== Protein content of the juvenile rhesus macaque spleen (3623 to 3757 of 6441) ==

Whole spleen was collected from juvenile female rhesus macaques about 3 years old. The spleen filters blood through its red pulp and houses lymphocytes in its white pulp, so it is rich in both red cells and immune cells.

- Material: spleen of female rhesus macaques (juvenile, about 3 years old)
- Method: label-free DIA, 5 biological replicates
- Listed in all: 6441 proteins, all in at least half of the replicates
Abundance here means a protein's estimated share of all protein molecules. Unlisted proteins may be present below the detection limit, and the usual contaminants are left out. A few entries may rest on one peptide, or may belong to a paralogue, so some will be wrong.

Exportin-T (XPOT): 8 ppm; T-cell surface glycoprotein CD4 (CD4): 8 ppm; A0A1D5QAC7: 8 ppm; Latent-transforming growth factor beta-binding protein 4 (LTBP4): 8 ppm; Large ribosomal subunit protein uL23m (MRPL23): 8 ppm; F6S235: 8 ppm; Double-stranded RNA-binding protein Staufen homolog 2 (STAU2): 8 ppm; DNA ligase (LIG1): 8 ppm; A0A1D5QNY9: 8 ppm; Apoptotic protease-activating factor 1 (APAF1): 8 ppm; F6RPS6: 8 ppm; A0A1D5QBR3: 8 ppm; A0A1D5QWW6: 8 ppm; STAM-binding protein (STAMBP): 8 ppm; F7FXC0: 7.9 ppm; Protein spinster homolog 1 (SPNS1): 7.9 ppm; Protein disulfide-isomerase A5 (PDIA5): 7.9 ppm; Ig-like domain-containing protein (F6YSK1): 7.9 ppm; Elongation factor Ts, mitochondrial (TSFM): 7.9 ppm; Small ribosomal subunit protein mS23 (MRPS23): 7.9 ppm; small monomeric GTPase (RAB27B): 7.9 ppm; A0A1D5R1J4: 7.9 ppm; A0A1D5Q9D7: 7.9 ppm; Unconventional myosin-Ib (MYO1B): 7.9 ppm; A0A1D5QTV7: 7.9 ppm; Kynurenine--oxoglutarate transaminase 1 (CCBL1): 7.9 ppm; UBA domain containing 1 (UBAC1): 7.9 ppm.
A0A1D5Q7I2: 7.9 ppm; Tetratricopeptide repeat protein 9C (TTC9C): 7.9 ppm; Protein FAM151B (EGK_16641): 7.9 ppm; Serine/threonine-protein kinase (PRKD2): 7.9 ppm; Pleckstrin homology domain-containing family F member 2 (PLEKHF2): 7.9 ppm; Zinc finger FYVE-type containing 21 (ZFYVE21): 7.9 ppm; rRNA-processing protein EBP2 (EBNA1BP2): 7.9 ppm; Upregulator of cell proliferation (MRPS24): 7.9 ppm; Tetratricopeptide repeat protein 1 (TTC1): 7.9 ppm; E3 ubiquitin protein ligase (RNF20): 7.9 ppm; A0A1D5QK00: 7.9 ppm; Regulation of nuclear pre-mRNA domain-containing protein (RPRD1A): 7.9 ppm; Ubiquinone biosynthesis monooxygenase COQ6, mitochondrial (COQ6): 7.9 ppm; Small nuclear ribonucleoprotein polypeptide B2 (SNRPB2): 7.9 ppm; C-X-C chemokine receptor type 6 (CCR6): 7.9 ppm; ADP-ribosylhydrolase ARH1 (ADPRH): 7.9 ppm; DNA-directed RNA polymerase subunit (POLR2I): 7.9 ppm; A0A1D5RJR6: 7.9 ppm; Dipeptidyl peptidase 2 (DPP7): 7.8 ppm; F6PV37: 7.8 ppm; Macrosialin (CD68): 7.8 ppm; Transforming acidic coiled-coil-containing protein C-terminal domain-containing protein (EGK_18863): 7.8 ppm; COMM domain-containing protein 6 (COMMD6): 7.8 ppm; Menin (EGK_06042): 7.8 ppm; MYG1 exonuclease (MYG1): 7.8 ppm; Signal transducer and activator of transcription (STAT5B): 7.8 ppm; Vacuolar protein sorting-associated protein 16 homolog (VPS16): 7.8 ppm.
Regulator of microtubule dynamics protein 3 (FAM82A2): 7.8 ppm; Sialidase-1 (NEU1): 7.8 ppm; Tetraspanin (CD151): 7.8 ppm; THO complex subunit 6 (THOC6): 7.8 ppm; 3-hydroxyanthranilate 3,4-dioxygenase (HAAO): 7.8 ppm; PDZ and LIM domain protein 4 (PDLIM4): 7.8 ppm; Splicing factor 3B subunit 4 (SF3B4): 7.8 ppm; Peroxisomal bifunctional enzyme (EHHADH): 7.8 ppm; COMM domain-containing protein 5 (COMMD5): 7.8 ppm; Ig-like domain-containing protein (EGK_18630): 7.8 ppm; A0A1D5QKM8: 7.8 ppm; F7HJ16: 7.8 ppm; DNA replication licensing factor MCM5 (MCM5): 7.8 ppm; Cytohesin 4 (CYTH4): 7.7 ppm; COMM domain-containing protein 3 (COMMD3): 7.7 ppm; Malic enzyme (ME3): 7.7 ppm; Ubiquitin carboxyl-terminal hydrolase 24 (USP24): 7.7 ppm; Translation initiation factor eIF2B subunit beta (EIF2B2): 7.7 ppm; A0A1D5QPY3: 7.7 ppm; tRNA methyltransferase 10 homolog C (TRMT10C): 7.7 ppm; DERPC proline and glycine rich nuclear protein (DERPC): 7.7 ppm; Golgi resident protein GCP60 (ACBD3): 7.7 ppm; A0A1D5R774: 7.7 ppm; F7DZP0: 7.7 ppm; Large ribosomal subunit protein mL53 (MRPL53): 7.7 ppm; Peptidoglycan-recognition protein (PGLYRP1): 7.7 ppm; Glutaryl-CoA dehydrogenase, mitochondrial (GCDH): 7.7 ppm.
TRAF family member associated NFKB activator (TANK): 7.7 ppm; Ras-related protein Rap-2 (RAP2A): 7.7 ppm; Exocyst complex component 1 (EXOC1): 7.7 ppm; histidine--tRNA ligase (HARS2): 7.7 ppm; NAD kinase 2, mitochondrial (NADK2): 7.7 ppm; FAS-associated death domain protein (FADD): 7.7 ppm; Small ribosomal subunit protein uS15m (MRPS15): 7.7 ppm; Integrin subunit alpha 3 (ITGA3): 7.7 ppm; Solute carrier family 66 member 3 (SLC66A3): 7.7 ppm; 3'-phosphoadenosine 5'-phosphosulfate synthase 2 (PAPSS2): 7.7 ppm; Canopy FGF signaling regulator 4 (CNPY4): 7.7 ppm; G protein-coupled receptor kinase (GRK3): 7.7 ppm; Mitochondrial import inner membrane translocase subunit Tim21 (TIMM21): 7.7 ppm; Chronophin (PDXP): 7.7 ppm; Transducin beta like 2 (TBL2): 7.6 ppm; Chromodomain-helicase-DNA-binding protein 1 (CHD1): 7.6 ppm; non-specific serine/threonine protein kinase (CSNK1G3): 7.6 ppm; Exosome complex component RRP4 (EXOSC2): 7.6 ppm; Integrator complex subunit 5 (C14H11orf98): 7.6 ppm; Protein SSXT isoform 1 (SS18): 7.6 ppm; Serpin family F member 2 (SERPINF2): 7.6 ppm; NADH dehydrogenase [ubiquinone] 1 alpha subcomplex assembly factor 4 (NDUFAF4): 7.6 ppm; Citramalyl-CoA lyase, mitochondrial (CLYBL): 7.6 ppm; Succinate dehydrogenase complex assembly factor 4 (SMAP1): 7.6 ppm; COMM domain containing 10 (COMMD10): 7.6 ppm; Spermatosis associated 13 (SPATA13): 7.6 ppm; CCR4-NOT transcription complex subunit 9 (CNOT9): 7.6 ppm.
Death-associated protein 1 (DAP): 7.6 ppm; Stonin-1 (STON1): 7.6 ppm; Mitochondrial import inner membrane translocase subunit TIM22 (TIMM22): 7.6 ppm; B-cell lymphoma/leukemia 10 (BCL10): 7.6 ppm; non-specific serine/threonine protein kinase (WNK1): 7.6 ppm; A0A1D5QQL7: 7.5 ppm; ADP-ribosylation factor GTPase-activating protein 1 (ARFGAP1): 7.5 ppm; Rab5 GDP/GTP exchange factor (RABGEF1): 7.5 ppm; FAD synthase (FLAD1): 7.5 ppm; Serine/threonine-protein kinase 17B (EGK_04642): 7.5 ppm; Broad substrate specificity ATP-binding cassette transporter ABCG2 (ABCG2): 7.5 ppm; YTH domain-containing family protein (YTHDF3): 7.5 ppm; Angiopoietin-1 receptor (TEK): 7.5 ppm; E2 ubiquitin-conjugating enzyme (UBE2Q1): 7.5 ppm; E3 ubiquitin-protein ligase (WWP1): 7.5 ppm; Enhancer of filamentation 1 (NEDD9): 7.5 ppm; Biogenesis of lysosome-related organelles complex 1 subunit 1 (RDH5): 7.5 ppm; Peptidylprolyl isomerase domain and WD repeat-containing protein 1 (PPWD1): 7.5 ppm; F6PY57: 7.5 ppm; trans-L-3-hydroxyproline dehydratase (EGK_18238): 7.5 ppm; Uncharacterized protein (NEFH): 7.5 ppm; F6UHS5: 7.5 ppm; Heat shock protein beta-8 (HSPB8): 7.5 ppm; A0A1D5Q6V5: 7.5 ppm; Survival of motor neuron-related-splicing factor 30 (SMNDC1): 7.5 ppm; N-terminal amino-acid N(alpha)-acetyltransferase NatA (NAA10): 7.5 ppm; Integrator complex subunit 3 (EGK_01337): 7.5 ppm.